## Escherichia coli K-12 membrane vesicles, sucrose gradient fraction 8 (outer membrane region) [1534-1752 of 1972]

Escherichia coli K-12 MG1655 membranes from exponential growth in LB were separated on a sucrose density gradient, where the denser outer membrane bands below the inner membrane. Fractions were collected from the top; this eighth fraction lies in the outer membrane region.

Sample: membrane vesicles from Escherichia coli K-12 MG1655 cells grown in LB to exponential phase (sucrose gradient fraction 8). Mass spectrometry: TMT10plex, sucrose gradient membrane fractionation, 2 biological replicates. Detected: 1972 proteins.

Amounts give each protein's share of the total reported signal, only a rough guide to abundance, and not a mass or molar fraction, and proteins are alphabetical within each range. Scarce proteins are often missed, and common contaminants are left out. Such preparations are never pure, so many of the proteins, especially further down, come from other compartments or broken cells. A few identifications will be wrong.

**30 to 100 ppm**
  p-hydroxybenzoic acid efflux pump subunit AaeB (aaeB) | usual location: cell inner membrane
  Anti-bacteriophage protein B (abpB)
  Putative regulator AbrB (abrB) | usual location: cell inner membrane
  Acyl carrier protein (acpP) | usual location: cytoplasm
  Acetyl-coenzyme A synthetase (acs)
  Arginine/agmatine antiporter (adiC) | usual location: cell inner membrane
  Putative oxidoreductase AegA (aegA)
  Lipopolysaccharide core heptose(II)-phosphate phosphatase (ais) | usual location: periplasm
  Arabinose operon regulatory protein (araC) | usual location: cytoplasm
  L-arabinose transport system permease protein AraH (araH) | usual location: cell inner membrane
  Amino-acid acetyltransferase (argA) | usual location: cytoplasm
  Arginine exporter protein ArgO (argO) | usual location: cell inner membrane
  Arginine repressor (argR) | usual location: cytoplasm
  Chorismate synthase (aroC)
  Succinylornithine transaminase (astC)
  Signal transduction histidine-protein kinase AtoS (atoS) | usual location: cell inner membrane
  ATP synthase protein I (atpI) | usual location: cell inner membrane
  HTH-type transcriptional repressor BdcR (bdcR)
  Cryptic outer membrane porin BglH (bglH) | usual location: cell outer membrane
  ATP-dependent Clp protease proteolytic subunit (clpP) | usual location: cytoplasm
  Chaperedoxin (cnoX)
  Prophage repressor CohE (cohE)
  Transcriptional regulatory protein CreB (creB) | usual location: cytoplasm
  D-serine/D-alanine/glycine transporter (cycA) | usual location: cell inner membrane
  Protoheme IX farnesyltransferase (cyoE) | usual location: cell inner membrane
  Sulfate/thiosulfate import ATP-binding protein CysA (cysA) | usual location: cell inner membrane
  3'(2'),5'-bisphosphate nucleotidase CysQ (cysQ) | usual location: cell inner membrane
  4-hydroxy-tetrahydrodipicolinate reductase (dapB) | usual location: cytoplasm
  Transcriptional regulatory protein DcuR (dcuR) | usual location: cytoplasm
  DnaA initiator-associating protein DiaA (diaA)
  Cell division protein DrpB (drpB) | usual location: cell inner membrane
  Thiol:disulfide interchange protein DsbC (dsbC) | usual location: periplasm
  HTH-type transcriptional regulator DsdC (dsdC)
  tRNA-dihydrouridine synthase B (dusB)
  Iron uptake system component EfeO (efeO) | usual location: periplasm
  L-lysine 2,3-aminomutase (epmB)
  Hexuronate transporter (exuT) | usual location: cell inner membrane
  Malonyl CoA-acyl carrier protein transacylase (fabD)
  3-ketoacyl-CoA thiolase FadA (fadA) | usual location: cytoplasm
  Fe(3+) dicitrate transport system permease protein FecC (fecC) | usual location: cell inner membrane
  Ferric enterobactin-binding periplasmic protein FepB (fepB) | usual location: periplasm
  Iron(3+)-hydroxamate import system permease protein FhuB (fhuB) | usual location: cell inner membrane
  Outer membrane usher protein FimD (fimD) | usual location: cell outer membrane
  FKBP-type 22 kDa peptidyl-prolyl cis-trans isomerase (fklB) | usual location: cytoplasm and periplasm
  Fosmidomycin resistance protein (fsr) | usual location: cell inner membrane
  Succinate-semialdehyde dehydrogenase [NADP(+)] GabD (gabD)
  4-aminobutyrate aminotransferase GabT (gabT)
  Transcriptional regulator GadE (gadE)
  5-keto-4-deoxy-D-glucarate aldolase (garL)
  NADP-specific glutamate dehydrogenase (gdhA)
  Glyoxylate/hydroxypyruvate reductase B (ghrB) | usual location: cytoplasm
  Glc operon transcriptional activator (glcC)
  Glutamate/aspartate import permease protein GltK (gltK) | usual location: cell inner membrane
  Glutamyl-Q tRNA(Asp) synthetase (gluQ)
  L-glyceraldehyde 3-phosphate reductase (gpr)
  Transcription elongation factor GreA (greA)
  Glutathione synthetase (gshB)
  Glutathione transport system permease protein GsiD (gsiD) | usual location: cell inner membrane
  Glutathione S-transferase GstA (gstA) | usual location: cytoplasm
  Glutathione S-transferase GstB (gstB)
  Glucitol operon activator protein (gutM)
  Arabinose 5-phosphate isomerase GutQ (gutQ)
  Probable 3-phenylpropionic acid transporter (hcaT) | usual location: cell inner membrane
  Hydroxylamine reductase (hcp) | usual location: cytoplasm
  Delta-aminolevulinic acid dehydratase (hemB)
  Imidazole glycerol phosphate synthase subunit HisF (hisF) | usual location: cytoplasm
  Flavohemoprotein (hmp) | usual location: cytoplasm
  Heat shock protein 15 (hslR)
  Hydrogenase-1 small chain (hyaA) | usual location: cell inner membrane
  Small heat shock protein IbpB (ibpB) | usual location: cytoplasm
  5-keto-D-gluconate 5-reductase (idnO)
  Branched-chain-amino-acid aminotransferase (ilvE)
  Acetolactate synthase isozyme 3 large subunit (ilvI)
  Acetolactate synthase isozyme 1 small subunit (ilvN)
  HTH-type transcriptional regulator IlvY (ilvY) | usual location: cytoplasm
  Ditrans,polycis-undecaprenyl-diphosphate synthase ((2E,6E)-farnesyl-diphosphate specific) (ispU)
  Potassium-transporting ATPase ATP-binding subunit (kdpB) | usual location: cell inner membrane
  KDP operon transcriptional regulatory protein KdpE (kdpE) | usual location: cytoplasm
  Beta-galactosidase (lacZ)
  Lipopolysaccharide assembly protein A (lapA) | usual location: cell inner membrane
  LexA repressor (lexA)
  Probable HTH-type transcriptional regulator LgoR (lgoR)
  Cell death peptidase (lit) | usual location: cell membrane
  Acyl-[acyl-carrier-protein]--UDP-N-acetylglucosamine O-acyltransferase (lpxA) | usual location: cytoplasm
  Macrodomain Ter protein (matP) | usual location: cytoplasm
  o-succinylbenzoate synthase (menC)
  Peptidoglycan L,D-endopeptidase MepK (mepK)
  D-galactose/methyl-galactoside binding periplasmic protein MglB (mglB) | usual location: periplasm
  Intermembrane phospholipid transport system binding protein MlaB (mlaB) | usual location: cytoplasm
  Cyclic pyranopterin monophosphate synthase (moaC)
  Molybdenum cofactor guanylyltransferase (mobA) | usual location: cytoplasm
  Molybdenum transport system permease protein ModB (modB) | usual location: cell inner membrane
  Mlc titration factor A (mtfA) | usual location: cytoplasm
  Mannitol-1-phosphate 5-dehydrogenase (mtlD)
  UDP-N-acetylenolpyruvoylglucosamine reductase (murB) | usual location: cytoplasm
  N-acetylneuraminate epimerase (nanM) | usual location: periplasm
  Sialic acid transporter NanX (nanX) | usual location: cell inner membrane
  2,7-anhydro-N-acetylneuraminate hydratase (nanY)
  Cytochrome c-type protein NapC (napC) | usual location: cell inner membrane
  Ferredoxin-type protein NapH (napH) | usual location: cell inner membrane
  Nitrate/nitrite response regulator protein NarP (narP)
  Respiratory nitrate reductase 2 beta chain (narY) | usual location: cell membrane
  Endonuclease 4 (nfo)
  Fe/S biogenesis protein NfuA (nfuA)
  Nickel-binding periplasmic protein (nikA) | usual location: periplasm
  Nickel import ATP-binding protein NikD (nikD) | usual location: cell inner membrane
  Protein NrfC (nrfC)
  Nucleoside permease NupG (nupG) | usual location: cell inner membrane
  Cyclic di-GMP phosphodiesterase PdeR (pdeR)
  4-hydroxythreonine-4-phosphate dehydrogenase (pdxA) | usual location: cytoplasm
  Peptidase T (pepT) | usual location: cytoplasm
  ATP-dependent 6-phosphofructokinase isozyme 2 (pfkB)
  Poly-beta-1,6-N-acetyl-D-glucosamine export protein (pgaA) | usual location: cell outer membrane
  Phosphatidylglycerophosphatase B (pgpB) | usual location: cell inner membrane and cell outer membrane
  Probable glycerol-3-phosphate acyltransferase (plsY) | usual location: cell inner membrane
  Probable phosphoribulokinase (prkB)
  Glycine betaine/proline betaine transport system permease protein ProW (proW) | usual location: cell inner membrane
  Phosphate transport system permease protein PstC (pstC) | usual location: cell inner membrane
  Multiphosphoryl transfer protein 2 (ptsA) | usual location: cytoplasm
  HTH-type transcriptional repressor PurR (purR)
  Formyltetrahydrofolate deformylase (purU)
  Quinone oxidoreductase 1 (qorA)
  Uncharacterized protein RclB (rclB) | usual location: periplasm
  ATP-dependent DNA helicase RecG (recG)
  Protein RecT (recT)
  Transcription antitermination protein RfaH (rfaH)
  Putative O-antigen transporter (rfbX) | usual location: cell inner membrane
  L-rhamnonate dehydratase (rhmD)
  2-iminobutanoate/2-iminopropanoate deaminase (ridA) | usual location: cytoplasm
  Ribosomal protein bS6--L-glutamate ligase (rimK)
  Ribosome maturation factor RimM (rimM) | usual location: cytoplasm
  Ribosomal RNA large subunit methyltransferase M (rlmM) | usual location: cytoplasm
  Ribosomal large subunit pseudouridine synthase D (rluD) | usual location: cytoplasm
  Ribosomal RNA small subunit methyltransferase B (rsmB) | usual location: cytoplasm
  NTE family protein RssA (rssA)
  Holliday junction branch migration complex subunit RuvA (ruvA) | usual location: cytoplasm
  Nuclease SbcCD subunit D (sbcD)
  L-seryl-tRNA(Sec) selenium transferase (selA) | usual location: cytoplasm
  Probable DNA endonuclease SmrA (smrA)
  Ribosome rescue factor SmrB (smrB)
  Periplasmic chaperone Spy (spy) | usual location: periplasm
  Protein tas (tas)
  L-cystine-binding protein TcyJ (tcyJ) | usual location: periplasm
  Putative reactive intermediate deaminase TdcF (tdcF)
  Acyl-CoA thioesterase 2 (tesB)
  Hydroxymethylpyrimidine/phosphomethylpyrimidine kinase (thiD)
  tRNA(Ile)-lysidine synthase (tilS) | usual location: cytoplasm
  Thiol peroxidase (tpx) | usual location: periplasm and cytoplasm
  Methyl-accepting chemotaxis protein III (trg) | usual location: cell inner membrane
  tRNA (guanine-N(7)-)-methyltransferase (trmB)
  Tryptophan synthase alpha chain (trpA)
  tRNA pseudouridine synthase A (truA)
  tRNA pseudouridine synthase B (truB)
  tRNA pseudouridine synthase D (truD)
  Thioredoxin reductase (trxB) | usual location: cytoplasm
  tRNA threonylcarbamoyladenosine biosynthesis protein TsaE (tsaE) | usual location: cytoplasm
  DNA replication terminus site-binding protein (tus) | usual location: cytoplasm
  2-octaprenyl-6-methoxyphenol hydroxylase (ubiH) | usual location: cytoplasm
  HTH-type transcriptional regulator UlaR (ulaR) | usual location: cytoplasm
  Mannonate dehydratase (uxuA)
  Putative O-antigen polymerase (wbbH) | usual location: cell inner membrane
  UDP-N-acetylglucosamine 2-epimerase (wecB) | usual location: cytoplasm
  Exodeoxyribonuclease 7 small subunit (xseB) | usual location: cytoplasm
  D-xylonate dehydratase YagF (yagF)
  Putative HNH nuclease YajD (yajD)
  Inner membrane protein YbbJ (ybbJ) | usual location: cell inner membrane
  GTP cyclohydrolase 1 type 2 homolog (ybgI)
  Uncharacterized protein YbhP (ybhP)
  Uncharacterized protein YbjD (ybjD)
  UPF0702 transmembrane protein YcaP (ycaP) | usual location: cell membrane
  Large ribosomal RNA subunit accumulation protein YceD (yceD)
  Putative oxidoreductase YceM (yceM)
  Uncharacterized metal-dependent hydrolase YcfH (ycfH)
  Uncharacterized HTH-type transcriptional regulator YciT (yciT)
  Uncharacterized protein YdcD (ydcD)
  Protein YdcF (ydcF)
  Anaerobic sulfatase-maturating enzyme homolog YdeM (ydeM)
  Uncharacterized protein YdfO (ydfO)
  Inner membrane protein YdgK (ydgK) | usual location: cell inner membrane
  Putative transport protein YdiK (ydiK) | usual location: cell inner membrane
  Uncharacterized HTH-type transcriptional regulator YdjF (ydjF)
  Putative glucose-6-phosphate 1-epimerase (yeaD)
  Uncharacterized transporter YebQ (yebQ) | usual location: cell inner membrane
  Inner membrane protein YebZ (yebZ) | usual location: cell inner membrane
  Inner membrane protein YecN (yecN) | usual location: cell inner membrane
  Probable transcriptional regulatory protein YeeN (yeeN) | usual location: cytoplasm
  Putative nucleoside transporter YegT (yegT) | usual location: cell inner membrane
  Uncharacterized protein YeiB (yeiB) | usual location: cell membrane
  Elongation factor P-like protein (yeiP)
  UPF0304 protein YfbU (yfbU)
  Probable membrane transporter protein YfcA (yfcA) | usual location: cell inner membrane
  Uncharacterized MFS-type transporter YfcJ (yfcJ) | usual location: cell inner membrane
  Putative symporter YfeH (yfeH)
  Uncharacterized protein YffS (yffS)
  Uncharacterized HTH-type transcriptional regulator YfiE (yfiE)
  Uncharacterized protein YggT (yggT) | usual location: cell membrane
  Inner membrane protein YghB (yghB) | usual location: cell inner membrane
  Putative transferase YhbX (yhbX) | usual location: cell inner membrane
  Inner membrane transport permease YhhJ (yhhJ) | usual location: cell inner membrane
  Quercetin 2,3-dioxygenase (yhhW)
  Putative magnesium transporter YhiD (yhiD) | usual location: cell inner membrane
  Uncharacterized MFS-type transporter YhjX (yhjX) | usual location: cell inner membrane
  Uncharacterized HTH-type transcriptional regulator YieP (yieP)
  5-amino-6-(5-phospho-D-ribitylamino)uracil phosphatase YigB (yigB)
  Medium/long-chain acyl-CoA thioesterase YigI (yigI) | usual location: cytoplasm
  Pyridoxal phosphate phosphatase YigL (yigL)
  Uncharacterized protein YihF (yihF)
  Der GTPase-activating protein YihI (yihI)
  Alpha-D-glucose 1-phosphate phosphatase YihX (yihX)
  Uncharacterized HTH-type transcriptional regulator YjhI (yjhI)
  Uncharacterized protein YjiK (yjiK) | usual location: cell membrane
  Uncharacterized protein YkgH (ykgH) | usual location: cell membrane
  Protein YmiA (ymiA) | usual location: cell inner membrane
  Putative dimethyl sulfoxide reductase chain YnfE (ynfE) | usual location: cell membrane
  Uncharacterized protein YnjA (ynjA)
  Uncharacterized oxidoreductase YohF (yohF)
  Esterase YpfH (ypfH)
  Inner membrane protein YpjD (ypjD) | usual location: cell inner membrane
  Uncharacterized protein YqjK (yqjK)